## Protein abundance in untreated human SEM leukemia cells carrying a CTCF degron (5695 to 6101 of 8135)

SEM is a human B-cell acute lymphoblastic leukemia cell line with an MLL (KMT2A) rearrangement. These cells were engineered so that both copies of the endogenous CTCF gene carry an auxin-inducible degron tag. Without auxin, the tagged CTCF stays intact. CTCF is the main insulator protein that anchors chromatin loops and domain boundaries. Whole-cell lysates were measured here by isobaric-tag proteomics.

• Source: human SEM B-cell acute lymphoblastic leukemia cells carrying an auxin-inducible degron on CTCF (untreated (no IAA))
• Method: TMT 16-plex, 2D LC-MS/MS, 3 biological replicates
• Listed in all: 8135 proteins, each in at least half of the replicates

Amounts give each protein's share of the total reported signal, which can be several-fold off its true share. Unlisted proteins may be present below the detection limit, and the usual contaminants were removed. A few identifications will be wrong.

• LMF2 – Lipase maturation factor 2 — 9.8 ppm
• CYB5A – Cytochrome b5 — 9.8 ppm
• YTHDC2 – 3'-5' RNA helicase YTHDC2 — 9.8 ppm
• ZER1 – Protein zer-1 homolog — 9.8 ppm
• PCNX1 – Pecanex-like protein 1 — 9.8 ppm
• ZNF354A – Zinc finger protein 354A — 9.8 ppm
• SFXN4 – Sideroflexin-4 — 9.8 ppm
• DENND4A – C-myc promoter-binding protein — 9.8 ppm
• ADCY5 – Adenylate cyclase type 5 — 9.8 ppm
• ACBD5 – Acyl-CoA-binding domain-containing protein 5 — 9.8 ppm
• ABCA2 – ATP-binding cassette sub-family A member 2 — 9.8 ppm
• VPS52 – Vacuolar protein sorting-associated protein 52 homolog — 9.8 ppm
• APBA1 – Amyloid-beta A4 precursor protein-binding family A member 1 — 9.8 ppm
• RCOR2 – REST corepressor 2 — 9.8 ppm
• SAMTOR – S-adenosylmethionine sensor upstream of mTORC1 — 9.8 ppm
• ZNF773 – Zinc finger protein 773 — 9.8 ppm
• CEP128 – Centrosomal protein of 128 kDa — 9.7 ppm
• PNPLA8 – Calcium-independent phospholipase A2-gamma — 9.7 ppm
• KDM8 – Bifunctional peptidase and arginyl-hydroxylase JMJD5 — 9.7 ppm
• TEC – Tyrosine-protein kinase Tec — 9.7 ppm
• TMEM102 – Transmembrane protein 102 — 9.7 ppm
• FCRLA – Fc receptor-like A — 9.7 ppm
• ZNF696 – Zinc finger protein 696 — 9.7 ppm
• PDE7A – High affinity 3',5'-cyclic-AMP phosphodiesterase 7A — 9.7 ppm
• TCHP – Trichoplein keratin filament-binding protein — 9.7 ppm
• AIF1 – Allograft inflammatory factor 1 — 9.7 ppm
• PHF21A – PHD finger protein 21A — 9.7 ppm
• DECR2 – Peroxisomal 2,4-dienoyl-CoA reductase [(3E)-enoyl-CoA-producing] — 9.7 ppm
• LDB2 – LIM domain-binding protein 2 — 9.7 ppm
• ANO6 – Anoctamin-6 — 9.7 ppm
• SLC7A6OS – Probable RNA polymerase II nuclear localization protein SLC7A6OS — 9.7 ppm
• ABHD4 – (Lyso)-N-acylphosphatidylethanolamine lipase — 9.7 ppm
• DPF2 – Zinc finger protein ubi-d4 — 9.7 ppm
• BTBD1 – BTB/POZ domain-containing protein 1 — 9.7 ppm
• CCDC22 – Coiled-coil domain-containing protein 22 — 9.7 ppm
• VARS2 – Valine--tRNA ligase, mitochondrial — 9.7 ppm
• POGLUT1 – Protein O-glucosyltransferase 1 — 9.6 ppm
• MINDY2 – Ubiquitin carboxyl-terminal hydrolase MINDY-2 — 9.6 ppm
• HMG20B – SWI/SNF-related matrix-associated actin-dependent regulator of chromatin subfamily E member 1-related — 9.6 ppm
• KAT6B – Histone acetyltransferase KAT6B — 9.6 ppm
• PEAK1 – Inactive tyrosine-protein kinase PEAK1 — 9.6 ppm
• TOPORS – E3 ubiquitin-protein ligase Topors — 9.6 ppm
• GINS1 – DNA replication complex GINS protein PSF1 — 9.6 ppm
• WDFY1 – WD repeat and FYVE domain-containing protein 1 — 9.6 ppm
• CMIP – C-Maf-inducing protein — 9.6 ppm
• ARSH – Arylsulfatase H — 9.6 ppm
• KGD4 – Alpha-ketoglutarate dehydrogenase component 4 — 9.6 ppm
• IFIH1 – Interferon-induced helicase C domain-containing protein 1 — 9.6 ppm
• FRY – Protein furry homolog — 9.6 ppm
• CSPP1 – Centrosome and spindle pole-associated protein 1 — 9.6 ppm
• ZNF253 – Zinc finger protein 253 — 9.6 ppm
• FANCG – Fanconi anemia group G protein — 9.6 ppm
• KLHL22 – Kelch-like protein 22 — 9.6 ppm
• BTBD2 – BTB/POZ domain-containing protein 2 — 9.6 ppm
• SYVN1 – E3 ubiquitin-protein ligase synoviolin — 9.6 ppm
• C9orf72 – Guanine nucleotide exchange factor C9orf72 — 9.6 ppm
• ALKBH8 – tRNA (carboxymethyluridine(34)-5-O)-methyltransferase ALKBH8 — 9.6 ppm
• PDSS2 – All trans-polyprenyl-diphosphate synthase PDSS2 — 9.6 ppm
• NQO2 – Ribosyldihydronicotinamide dehydrogenase [quinone] — 9.6 ppm
• ZNF451 – E3 SUMO-protein ligase ZNF451 — 9.6 ppm
• C7orf25 – UPF0415 protein C7orf25 — 9.5 ppm
• PDZD7 – PDZ domain-containing protein 7 — 9.5 ppm
• RNF31 – E3 ubiquitin-protein ligase RNF31 — 9.5 ppm
• CDCA7L – Cell division cycle-associated 7-like protein — 9.5 ppm
• PLXNB1 – Plexin-B1 — 9.5 ppm
• LMCD1 – LIM and cysteine-rich domains protein 1 — 9.5 ppm
• ARHGEF11 – Rho guanine nucleotide exchange factor 11 — 9.5 ppm
• SPTBN5 – Spectrin beta chain, non-erythrocytic 5 — 9.5 ppm
• uc010dsi.2 — 9.4 ppm
• COPS6 – COP9 signalosome complex subunit 6 — 9.4 ppm
• AHNAK – Neuroblast differentiation-associated protein AHNAK — 9.4 ppm
• CABLES2 – CDK5 and ABL1 enzyme substrate 2 — 9.4 ppm
• RBM18 – Probable RNA-binding protein 18 — 9.4 ppm
• ADAM9 – Disintegrin and metalloproteinase domain-containing protein 9 — 9.4 ppm
• SOX7 – Transcription factor SOX-7 — 9.4 ppm
• DENND1C – DENN domain-containing protein 1C — 9.4 ppm
• TRAPPC10 – Trafficking protein particle complex subunit 10 — 9.4 ppm
• ZNF675 – Zinc finger protein 675 — 9.4 ppm
• TROAP – Tastin — 9.4 ppm
• ULK1 – Serine/threonine-protein kinase ULK1 — 9.4 ppm
• B7Z8Y1 – cDNA FLJ51454, highly similar to Nuclear factor of activated T-cells, cytoplasmic 2 — 9.4 ppm
• AGO4 – Protein argonaute-4 — 9.4 ppm
• ZNF669 – Zinc finger protein 669 — 9.4 ppm
• CDC34 – Ubiquitin-conjugating enzyme E2 R1 — 9.4 ppm
• MYBL1 – Myb-related protein A — 9.4 ppm
• BRF1 – Transcription factor IIIB 90 kDa subunit — 9.4 ppm
• TRAF3IP2 – E3 ubiquitin ligase TRAF3IP2 — 9.3 ppm
• KIF3C – Kinesin-like protein KIF3C — 9.3 ppm
• RCCD1 – RCC1 domain-containing protein 1 — 9.3 ppm
• TEX2 – Testis-expressed protein 2 — 9.3 ppm
• INPP5F – Phosphatidylinositide phosphatase SAC2 — 9.3 ppm
• PLEKHG2 – Pleckstrin homology domain-containing family G member 2 — 9.3 ppm
• PFKFB3 – 6-phosphofructo-2-kinase/fructose-2,6-bisphosphatase 3 — 9.3 ppm
• MIF4GD – MIF4G domain-containing protein — 9.3 ppm
• COP1 – E3 ubiquitin-protein ligase COP1 — 9.3 ppm
• TMED8 – Protein TMED8 — 9.3 ppm
• UNG – Uracil-DNA glycosylase — 9.3 ppm
• POLG2 – DNA polymerase subunit gamma-2 — 9.3 ppm
• B4E3L5 – cDNA FLJ54656, highly similar to Aryl hydrocarbon receptor nuclear translocator — 9.3 ppm
• CHCHD6 – MICOS complex subunit MIC25 — 9.3 ppm
• PTPRG – Receptor-type tyrosine-protein phosphatase gamma — 9.3 ppm
• GID8 – Glucose-induced degradation protein 8 homolog — 9.3 ppm
• MED26 – Mediator of RNA polymerase II transcription subunit 26 — 9.3 ppm
• VPS13D – Intermembrane lipid transfer protein VPS13D — 9.3 ppm
• IBTK – Inhibitor of Bruton tyrosine kinase — 9.3 ppm
• NLRX1 – NLR family member X1 — 9.3 ppm
• ARNT – Aryl hydrocarbon receptor nuclear translocator — 9.3 ppm
• PRKD3 – Serine/threonine-protein kinase D3 — 9.3 ppm
• COG3 – Conserved oligomeric Golgi complex subunit 3 — 9.2 ppm
• RAVER2 – Ribonucleoprotein PTB-binding 2 — 9.2 ppm
• GSE1 – Genetic suppressor element 1 — 9.2 ppm
• TOR1B – Torsin-1B — 9.2 ppm
• FAM120C – Constitutive coactivator of PPAR-gamma-like protein 2 — 9.2 ppm
• IGFBP2 – Insulin-like growth factor-binding protein 2 — 9.2 ppm
• BBC3 – Bcl-2-binding component 3, isoforms 1/2 — 9.2 ppm
• DNAJC12 – DnaJ homolog subfamily C member 12 — 9.2 ppm
• BEND3 – BEN domain-containing protein 3 — 9.2 ppm
• MCM9 – DNA helicase MCM9 — 9.2 ppm
• CNNM4 – Metal transporter CNNM4 — 9.2 ppm
• TFCP2 – Alpha-globin transcription factor CP2 — 9.2 ppm
• PIMREG – Protein PIMREG — 9.2 ppm
• POFUT2 – GDP-fucose protein O-fucosyltransferase 2 — 9.2 ppm
• HIRA – Protein HIRA — 9.2 ppm
• GLIPR2 – Golgi-associated plant pathogenesis-related protein 1 — 9.2 ppm
• TMEM65 – Transmembrane protein 65 — 9.2 ppm
• ARNT2 – Aryl hydrocarbon receptor nuclear translocator 2 — 9.2 ppm
• ENGASE – Cytosolic endo-beta-N-acetylglucosaminidase — 9.2 ppm
• TCF12 – Transcription factor 12 — 9.2 ppm
• CCDC28A – Coiled-coil domain-containing protein 28A — 9.2 ppm
• PIP5K1C – Phosphatidylinositol 4-phosphate 5-kinase type-1 gamma — 9.2 ppm
• UBE2J1 – Ubiquitin-conjugating enzyme E2 J1 — 9.1 ppm
• BICRAL – BRD4-interacting chromatin-remodeling complex-associated protein-like — 9.1 ppm
• TTLL5 – Tubulin polyglutamylase TTLL5 — 9.1 ppm
• FLJ00296 – FLJ00296 protein — 9.1 ppm
• VLDLR – Very low-density lipoprotein receptor — 9.1 ppm
• MYO1D – Unconventional myosin-Id — 9.1 ppm
• ZNF749 – Zinc finger protein 749 — 9.1 ppm
• MYBL2 – Myb-related protein B — 9.1 ppm
• BORCS6 – BLOC-1-related complex subunit 6 — 9.1 ppm
• DRC12 – Dynein regulatory complex protein 12 — 9.1 ppm
• RXRB – Retinoic acid receptor RXR-beta — 9.1 ppm
• TMEM263 – Transmembrane protein 263 — 9.1 ppm
• PPP1R35 – Protein phosphatase 1 regulatory subunit 35 — 9.1 ppm
• GUSB – Beta-glucuronidase — 9.1 ppm
• CLK2 – Dual specificity protein kinase CLK2 — 9.1 ppm
• MRPL1 – Large ribosomal subunit protein uL1m — 9.1 ppm
• SMARCAL1 – SWI/SNF-related matrix-associated actin-dependent regulator of chromatin subfamily A-like protein 1 — 9.1 ppm
• FAM168A – Protein FAM168A — 9.1 ppm
• CAMSAP3 – Calmodulin-regulated spectrin-associated protein 3 — 9 ppm
• SHPK – Sedoheptulokinase — 9 ppm
• HIP1R – Huntingtin-interacting protein 1-related protein — 9 ppm
• PPFIBP2 – Liprin-beta-2 — 9 ppm
• PASK – PAS domain-containing serine/threonine-protein kinase — 9 ppm
• CCL25 – C-C motif chemokine 25 — 9 ppm
• CCDC14 – Coiled-coil domain-containing protein 14 — 9 ppm
• YRDC – Threonylcarbamoyl-AMP synthase — 9 ppm
• ZNF322 – Zinc finger protein 322 — 9 ppm
• UBQLN2 – Ubiquilin-2 — 9 ppm
• PRR11 – Proline-rich protein 11 — 9 ppm
• RERE – Arginine-glutamic acid dipeptide repeats protein — 9 ppm
• TJAP1 – Tight junction-associated protein 1 — 9 ppm
• RNF10 – E3 ubiquitin-protein ligase RNF10 — 9 ppm
• UNC119 – Protein unc-119 homolog A — 9 ppm
• FAR1 – Fatty acyl-CoA reductase 1 — 9 ppm
• ELK1 – ETS domain-containing protein Elk-1 — 9 ppm
• VAV3 – Guanine nucleotide exchange factor VAV3 — 9 ppm
• IRS1 – Insulin receptor substrate 1 — 9 ppm
• FAM20B – Glycosaminoglycan xylosylkinase — 9 ppm
• VPS37B – Vacuolar protein sorting-associated protein 37B — 8.9 ppm
• SEC31B – Protein transport protein Sec31B — 8.9 ppm
• BSDC1 – BSD domain-containing protein 1 — 8.9 ppm
• PDE3B – cGMP-inhibited 3',5'-cyclic phosphodiesterase 3B — 8.9 ppm
• KDM1B – Lysine-specific histone demethylase 2 — 8.9 ppm
• SOX11 – Transcription factor SOX-11 — 8.9 ppm
• NADSYN1 – Glutamine-dependent NAD(+) synthetase — 8.9 ppm
• SLC30A7 – Zinc transporter 7 — 8.9 ppm
• SMIM12 – Small integral membrane protein 12 — 8.9 ppm
• ENDOD1 – Endonuclease domain-containing 1 protein — 8.9 ppm
• B4DDK9 – cDNA FLJ55952, highly similar to Alpha-1,6-mannosyl-glycoprotein2-beta-N- acetylglucosaminyltransferase — 8.9 ppm
• SIRT7 – NAD-dependent protein deacetylase sirtuin-7 — 8.9 ppm
• PIK3R3 – Phosphatidylinositol 3-kinase regulatory subunit gamma — 8.9 ppm
• NEDD4L – E3 ubiquitin-protein ligase NEDD4-like — 8.9 ppm
• FAM110A – Protein FAM110A — 8.9 ppm
• GPD1L – Glycerol-3-phosphate dehydrogenase 1-like protein — 8.9 ppm
• SKI – Ski oncogene — 8.9 ppm
• SFXN5 – Sideroflexin-5 — 8.9 ppm
• MAN2C1 – Alpha-mannosidase 2C1 — 8.9 ppm
• COMMD1 – COMM domain-containing protein 1 — 8.9 ppm
• BPGM – Bisphosphoglycerate mutase — 8.9 ppm
• PTCD2 – Pentatricopeptide repeat-containing protein 2, mitochondrial — 8.9 ppm
• NRDE2 – Nuclear exosome regulator NRDE2 — 8.8 ppm
• EVI5L – EVI5-like protein — 8.8 ppm
• RYR1 – Ryanodine receptor 1 — 8.8 ppm
• MAP2K7 – Dual specificity mitogen-activated protein kinase kinase 7 — 8.8 ppm
• GTF2H1 – General transcription factor IIH subunit 1 — 8.8 ppm
• EXOSC9 – Exosome complex component RRP45 — 8.8 ppm
• LAMP5 – Lysosome-associated membrane glycoprotein 5 — 8.8 ppm
• CCDC90B – Coiled-coil domain-containing protein 90B, mitochondrial — 8.8 ppm
• CRYBG3 – Very large A-kinase anchor protein — 8.8 ppm
• BAHD1 – Bromo adjacent homology domain-containing 1 protein — 8.8 ppm
• SMYD2 – N-lysine methyltransferase SMYD2 — 8.8 ppm
• PHLDB1 – Pleckstrin homology-like domain family B member 1 — 8.8 ppm
• FBXO46 – F-box only protein 46 — 8.8 ppm
• CFAP298 – Cilia- and flagella-associated protein 298 — 8.8 ppm
• GTF3A – Transcription factor IIIA — 8.8 ppm
• SESN1 – Sestrin-1 — 8.8 ppm
• PPP2R3C – Serine/threonine-protein phosphatase 2A regulatory subunit B'' subunit gamma — 8.8 ppm
• DKFZp451C205 – GrpE protein homolog — 8.8 ppm
• PRR14L – Protein PRR14L — 8.8 ppm
• NBEAL1 – Neurobeachin-like protein 1 — 8.7 ppm
• EDRF1 – Erythroid differentiation-related factor 1 — 8.7 ppm
• MGAT2 – Alpha-1,6-mannosyl-glycoprotein 2-beta-N-acetylglucosaminyltransferase — 8.7 ppm
• TRMT13 – tRNA:m(4)X modification enzyme TRM13 homolog — 8.7 ppm
• RMND5A – E3 ubiquitin-protein transferase RMND5A — 8.7 ppm
• TTYH3 – Protein tweety homolog 3 — 8.7 ppm
• AAMDC – Mth938 domain-containing protein — 8.7 ppm
• TRIM44 – Tripartite motif-containing protein 44 — 8.7 ppm
• SCRN2 – Secernin-2 — 8.7 ppm
• ZNF227 – Zinc finger protein 227 — 8.7 ppm
• ZNF117 – Zinc finger protein 117 — 8.7 ppm
• ATG16L2 – Protein Atg16l2 — 8.7 ppm
• SOS1 – Son of sevenless homolog 1 — 8.7 ppm
• NOTCH3 – Neurogenic locus notch homolog protein 3 — 8.7 ppm
• ZSCAN18 – Zinc finger and SCAN domain-containing protein 18 — 8.7 ppm
• MGA – MAX gene-associated protein — 8.7 ppm
• ARMCX5 – Armadillo repeat-containing X-linked protein 5 — 8.7 ppm
• MCM8 – DNA helicase MCM8 — 8.6 ppm
• RBKS – Ribokinase — 8.6 ppm
• TRIM41 – E3 ubiquitin-protein ligase TRIM41 — 8.6 ppm
• ZNF569 – Zinc finger protein 569 — 8.6 ppm
• NEK4 – Serine/threonine-protein kinase Nek4 — 8.6 ppm
• LRRCC1 – Leucine-rich repeat and coiled-coil domain-containing protein 1 — 8.6 ppm
• RAP2A – Ras-related protein Rap-2a — 8.6 ppm
• BPHL – Serine hydrolase BPHL — 8.6 ppm
• PARS2 – Probable proline--tRNA ligase, mitochondrial — 8.6 ppm
• RAD54L2 – Helicase ARIP4 — 8.6 ppm
• ZSWIM9 – Uncharacterized protein ZSWIM9 — 8.6 ppm
• C1orf21 – Uncharacterized protein C1orf21 — 8.6 ppm
• CDC7 – Cell division cycle 7-related protein kinase — 8.6 ppm
• NAB1 – NGFI-A-binding protein 1 — 8.5 ppm
• C15orf24 – Chromosome 15 open reading frame 24, isoform CRA_b — 8.5 ppm
• EEIG2 – EEIG family member 2 — 8.5 ppm
• PRKRA – Interferon-inducible double-stranded RNA-dependent protein kinase activator A — 8.5 ppm
• ITPRID2 – Protein ITPRID2 — 8.5 ppm
• UBE2I – SUMO-conjugating enzyme UBC9 — 8.5 ppm
• PPP6R2_50781822_84aa — 8.5 ppm
• DKFZp434N1710 – RING-type E3 ubiquitin transferase — 8.5 ppm
• KDM6A – Lysine-specific demethylase 6A — 8.5 ppm
• MED13 – Mediator of RNA polymerase II transcription subunit 13 — 8.5 ppm
• GEMIN6 – Gem-associated protein 6 — 8.5 ppm
• SPOP – Speckle-type POZ protein — 8.5 ppm
• PWWP3A – PWWP domain-containing DNA repair factor 3A — 8.5 ppm
• ZXDC – Zinc finger protein ZXDC — 8.5 ppm
• ATG2B – Autophagy-related protein 2 homolog B — 8.5 ppm
• CASP6 – Caspase-6 — 8.5 ppm
• FBXL6 – F-box/LRR-repeat protein 6 — 8.5 ppm
• FERRY3 – Ferry endosomal RAB5 effector complex subunit 3 — 8.5 ppm
• DVL1 – Segment polarity protein dishevelled homolog DVL-1 — 8.5 ppm
• VPS8 – Vacuolar protein sorting-associated protein 8 homolog — 8.5 ppm
• PTOV1 – Prostate tumor-overexpressed gene 1 protein — 8.5 ppm
• CCDC102A – Coiled-coil domain-containing protein 102A — 8.5 ppm
• ABHD17B – Alpha/beta hydrolase domain-containing protein 17B — 8.4 ppm
• TIGD2 – Tigger transposable element-derived protein 2 — 8.4 ppm
• PPOX – Protoporphyrinogen oxidase — 8.4 ppm
• TMED10 – Transmembrane emp24 domain-containing protein 10 — 8.4 ppm
• NIBAN3 – Protein Niban 3 — 8.4 ppm
• DYRK1A – Dual specificity tyrosine-phosphorylation-regulated kinase 1A — 8.4 ppm
• LYL1 – Protein lyl-1 — 8.4 ppm
• SPICE1 – Spindle and centriole-associated protein 1 — 8.4 ppm
• KRIT1 – Krev interaction trapped protein 1 — 8.4 ppm
• CCDC174 – Coiled-coil domain-containing protein 174 — 8.4 ppm
• NAV1 – Neuron navigator 1 — 8.4 ppm
• NBR1 – Next to BRCA1 gene 1 protein — 8.4 ppm
• ZNF680_64023331_17aa — 8.4 ppm
• RBPJL – Recombining binding protein suppressor of hairless-like protein — 8.4 ppm
• SLC25A25 – Mitochondrial adenyl nucleotide antiporter SLC25A25 — 8.4 ppm
• HMX2 – Homeobox protein HMX2 — 8.4 ppm
• ASAP1 – Arf-GAP with SH3 domain, ANK repeat and PH domain-containing protein 1 — 8.4 ppm
• OGFOD3 – 2-oxoglutarate and iron-dependent oxygenase domain-containing protein 3 — 8.4 ppm
• VAT1 – Synaptic vesicle membrane protein VAT-1 homolog — 8.4 ppm
• PSEN1 – Presenilin-1 — 8.4 ppm
• PALM – Paralemmin-1 — 8.4 ppm
• LATS1 – Serine/threonine-protein kinase LATS1 — 8.4 ppm
• RIC8B – Chaperone Ric-8B — 8.4 ppm
• GMEB2 – Glucocorticoid modulatory element-binding protein 2 — 8.3 ppm
• ERCC6 – DNA excision repair protein ERCC-6 — 8.3 ppm
• KIAA0753 – Protein moonraker — 8.3 ppm
• LZTR1 – Leucine-zipper-like transcriptional regulator 1 — 8.3 ppm
• RTN4IP1 – NAD(P)H oxidoreductase RTN4IP1, mitochondrial — 8.3 ppm
• PURB – Transcriptional regulator protein Pur-beta — 8.3 ppm
• CDC37L1 – Hsp90 co-chaperone Cdc37-like 1 — 8.3 ppm
• PRKCQ – Protein kinase C theta type — 8.3 ppm
• DENND4C – DENN domain-containing protein 4C — 8.3 ppm
• VPS13B – Intermembrane lipid transfer protein VPS13B — 8.3 ppm
• MYO18B – Unconventional myosin-XVIIIb — 8.3 ppm
• ZNF557 – Zinc finger protein 557 — 8.3 ppm
• CEP120 – Centrosomal protein of 120 kDa — 8.3 ppm
• MFGE8 – Lactadherin — 8.3 ppm
• DOK1 – Docking protein 1 — 8.3 ppm
• AAAS – Aladin — 8.3 ppm
• ICAM3 – Intercellular adhesion molecule 3 — 8.3 ppm
• ORC1 – Origin recognition complex subunit 1 — 8.3 ppm
• APMAP – Adipocyte plasma membrane-associated protein — 8.3 ppm
• RGS12 – Regulator of G-protein signaling 12 — 8.3 ppm
• R3HDM1 – R3H domain-containing protein 1 — 8.3 ppm
• TJP1 – Tight junction protein 1 — 8.2 ppm
• NUBPL – Iron-sulfur cluster transfer protein NUBPL — 8.2 ppm
• ZNF134 – Zinc finger protein 134 — 8.2 ppm
• MRM2 – rRNA methyltransferase 2, mitochondrial — 8.2 ppm
• ANKK1 – Ankyrin repeat and protein kinase domain-containing protein 1 — 8.2 ppm
• LOC402478 – Similar to RP9 protein — 8.2 ppm
• MARK4 – MAP/microtubule affinity-regulating kinase 4 — 8.2 ppm
• TNIP2 – TNFAIP3-interacting protein 2 — 8.2 ppm
• ENDOV_78396018_71aa — 8.2 ppm
• C1orf198 – Uncharacterized protein C1orf198 — 8.2 ppm
• CYTH2 – Cytohesin-2 — 8.2 ppm
• MON1B – Vacuolar fusion protein MON1 homolog B — 8.2 ppm
• Q8N2N5 – cDNA FLJ90097 fis, clone HEMBA1005929, weakly similar to H.sapiens serine/threonine protein kinase EMK — 8.2 ppm
• STRN3 – Striatin-3 — 8.2 ppm
• FANCB – Fanconi anemia group B protein — 8.1 ppm
• COA4 – Cytochrome c oxidase assembly factor 4 homolog, mitochondrial — 8.1 ppm
• ZBED5 – Zinc finger BED domain-containing protein 5 — 8.1 ppm
• HIP1 – Huntingtin-interacting protein 1 — 8.1 ppm
• ZNF160 – Zinc finger protein 160 — 8.1 ppm
• CCND3 – G1/S-specific cyclin-D3 — 8.1 ppm
• ZNF534 – Zinc finger protein 534 — 8.1 ppm
• CBX6 – Chromobox protein homolog 6 — 8.1 ppm
• S100A13 – Protein S100-A13 — 8.1 ppm
• SMTN – Smoothelin — 8.1 ppm
• SORBS3 – Vinexin — 8.1 ppm
• TOP3B – DNA topoisomerase 3-beta-1 — 8.1 ppm
• SESTD1 – SEC14 domain and spectrin repeat-containing protein 1 — 8.1 ppm
• CDH2 – Cadherin-2 — 8.1 ppm
• DENND11 – DENN domain-containing protein 11 — 8.1 ppm
• ZNF331 – Zinc finger protein 331 — 8.1 ppm
• INTS15 – Integrator complex subunit 15 — 8.1 ppm
• KCTD5 – BTB/POZ domain-containing protein KCTD5 — 8.1 ppm
• KHK – Ketohexokinase — 8.1 ppm
• MTIF3 – Translation initiation factor IF-3, mitochondrial — 8.1 ppm
• BRD10 – Uncharacterized bromodomain-containing protein 10 — 8 ppm
• SLC30A1 – Proton-coupled zinc antiporter SLC30A1 — 8 ppm
• DDX59 – Probable ATP-dependent RNA helicase DDX59 — 8 ppm
• DOP1A – Protein DOP1A — 8 ppm
• XXYLT1 – Xyloside xylosyltransferase 1 — 8 ppm
• CTH – Cystathionine gamma-lyase — 8 ppm
• CRACD – Capping protein-inhibiting regulator of actin dynamics — 8 ppm
• ERC2 – ERC protein 2 — 8 ppm
• BLOC1S4 – Biogenesis of lysosome-related organelles complex 1 subunit 4 — 8 ppm
• PPM1H – Protein phosphatase 1H — 8 ppm
• SMAD3 – Mothers against decapentaplegic homolog 3 — 8 ppm
• CREBL2_12765106_11aa — 8 ppm
• CALCOCO1 – Calcium-binding and coiled-coil domain-containing protein 1 — 8 ppm
• SYNE1 – Nesprin-1 — 8 ppm
• RCC1L – RCC1-like G exchanging factor-like protein — 8 ppm
• MRPS33 – Small ribosomal subunit protein mS33 — 8 ppm
• UXS1 – UDP-glucuronic acid decarboxylase 1 — 8 ppm
• H6PD – GDH/6PGL endoplasmic bifunctional protein — 8 ppm
• NFIX – Nuclear factor 1 — 8 ppm
• MTG2 – Mitochondrial ribosome-associated GTPase 2 — 8 ppm
• MXRA5 – Matrix-remodeling-associated protein 5 — 8 ppm
• ABCB6 – ATP-binding cassette sub-family B member 6 — 8 ppm
• DENND1A – DENN domain-containing protein 1A — 8 ppm
• NAT14 – Probable N-acetyltransferase 14 — 8 ppm
• B3KS47 – cDNA FLJ35469 fis, clone SMINT2006205, highly similar to Homo sapiens calcium binding and coiled-coil domain 1 (CALCOCO1), mRNA — 7.9 ppm
• NUFIP1 – FMR1-interacting protein NUFIP1 — 7.9 ppm
• ZNF616 – Zinc finger protein 616 — 7.9 ppm
• GAN – Gigaxonin — 7.9 ppm
• R3HCC1 — 7.9 ppm
• CEP85 – Centrosomal protein of 85 kDa — 7.9 ppm
• GMFB – Glia maturation factor beta — 7.9 ppm
• KCTD10 – BTB/POZ domain-containing adapter for CUL3-mediated RhoA degradation protein 3 — 7.9 ppm
• ZFYVE1 – Zinc finger FYVE domain-containing protein 1 — 7.9 ppm
• B4DQC6 – cDNA FLJ61336, highly similar to Phosphatidylinositol 4-kinase alpha — 7.9 ppm
• CNNM2_104678209_16aa — 7.9 ppm
• CROT – Peroxisomal carnitine O-octanoyltransferase — 7.9 ppm
• PRUNE2 – Protein prune homolog 2 — 7.9 ppm
• ABCB8 – Mitochondrial potassium channel ATP-binding subunit — 7.9 ppm
• FLJ00335 – FLJ00335 protein — 7.9 ppm
• ZNF780A – Zinc finger protein 780A — 7.9 ppm
• ZDHHC17 – Palmitoyltransferase ZDHHC17 — 7.9 ppm
• METTL2A_60501366_77aa — 7.9 ppm
• NADH4 – NADH-ubiquinone oxidoreductase chain 4 — 7.8 ppm
• COX15 – Heme A synthase COX15 — 7.8 ppm
• ICAM1 – Intercellular adhesion molecule 1 — 7.8 ppm
• Q708E2 – C-myb v-myb myeloblastosis viral oncogene homologue (avian), exon 1 and joined CDS — 7.8 ppm
• IFT81 – Intraflagellar transport protein 81 homolog — 7.8 ppm
• SEMA4D – Semaphorin-4D — 7.8 ppm
• CLYBL – Citramalyl-CoA lyase, mitochondrial — 7.8 ppm
• ATP8B4 – Probable phospholipid-transporting ATPase IM — 7.8 ppm
• PHKG2 – Phosphorylase b kinase gamma catalytic chain, liver/testis isoform — 7.8 ppm
• PIK3CG – Phosphatidylinositol 4,5-bisphosphate 3-kinase catalytic subunit gamma isoform — 7.8 ppm
• AP3M1 – AP-3 complex subunit mu-1 — 7.8 ppm
• PEDS1 – Plasmanylethanolamine desaturase 1 — 7.8 ppm
• ANAPC10 – Anaphase-promoting complex subunit 10 — 7.8 ppm
• GUCY1B1 – Guanylate cyclase soluble subunit beta-1 — 7.8 ppm
• NUDT22 – Uridine diphosphate glucose pyrophosphatase NUDT22 — 7.8 ppm
• PPP1R12C – Protein phosphatase 1 regulatory subunit 12C — 7.8 ppm
• NFIA – Nuclear factor 1 A-type — 7.8 ppm
• SNX7 – Sorting nexin-7 — 7.8 ppm
• DMXL1 – DmX-like protein 1 — 7.8 ppm
• RAD51C – DNA repair protein RAD51 homolog 3 — 7.8 ppm
• DUSP11 – RNA/RNP complex-1-interacting phosphatase — 7.8 ppm
• SNRNP35 – U11/U12 small nuclear ribonucleoprotein 35 kDa protein — 7.8 ppm
• AKR1C8 – Aldo-keto reductase family 1 member C8 — 7.8 ppm
• SAMD4B – Protein Smaug homolog 2 — 7.7 ppm
• TRABD – TraB domain-containing protein — 7.7 ppm
• TAX1BP1 – Tax1-binding protein 1 — 7.7 ppm